Title: BZIP25 – Basic leucine zipper 25, Arabidopsis thaliana

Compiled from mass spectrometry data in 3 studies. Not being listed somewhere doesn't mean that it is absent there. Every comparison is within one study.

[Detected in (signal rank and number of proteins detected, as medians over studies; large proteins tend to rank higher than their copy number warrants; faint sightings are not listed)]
- whole plant  #5800 of 10000 (1 study)

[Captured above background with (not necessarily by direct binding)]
- histone H2B-TurboID pull-down vs nuclear TurboID-YFP control, in biotin-labelled streptavidin pull-downs from transgenic Arabidopsis thaliana seedlings expressing nuclear TurboID-YFP: 4.2× (n=3)

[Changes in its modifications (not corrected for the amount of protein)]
- K110 ubiquitination (K-ε-GG) (Q9M1G6): dexamethasone (10 µM, 6 h, VND7 induction) vs mock, in VND7-VP16-GR line, in 10-day-old Arabidopsis thaliana seedlings: 2.6× higher (n=4)